## mreC, Rod shape determining protein MreC, Pseudomonas putida [Q88PB6]

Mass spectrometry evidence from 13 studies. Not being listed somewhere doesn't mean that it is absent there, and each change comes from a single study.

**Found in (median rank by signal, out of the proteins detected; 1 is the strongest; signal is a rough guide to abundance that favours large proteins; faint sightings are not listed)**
cultured cells  no. 1200 of 2000 (13 studies, middle half 1000 to 1300)

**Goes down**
cells of engineered Pseudomonas putida KT2440 strains | evolved strain LSM1 vs parental strain JE3692, both in glucose minimal medium | 2.4× (n=4)
Pseudomonas putida KT2440 engineered strain 2595 | 48 h vs 8 h in deepwell plates | 2.7× (n=3)
Pseudomonas putida KT2440 CRISPRi strains engineered for isoprenol production | CRISPRi PP_0751+PP_4191 vs control strain | 2.3× (n=3)
Pseudomonas putida KT2440 CRISPRi strains engineered for isoprenol production | CRISPRi PP_0812+PP_0813+PP_4189 vs control strain | 2× (n=3)